# Glycine max GLYMA_14G003200 (Coproporphyrinogen oxidase)

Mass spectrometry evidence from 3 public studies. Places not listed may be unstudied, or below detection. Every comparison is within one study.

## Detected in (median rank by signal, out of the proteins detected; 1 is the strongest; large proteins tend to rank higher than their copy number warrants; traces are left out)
• leaf (Glycine max with Tetranychus urticae) | no. 430 of 840 (1 study)
• root | no. 1100 of 5500 (1 study)
• leaf | no. 480 of 850 (1 study)
• radicle | no. 1600 of 3100 (1 study)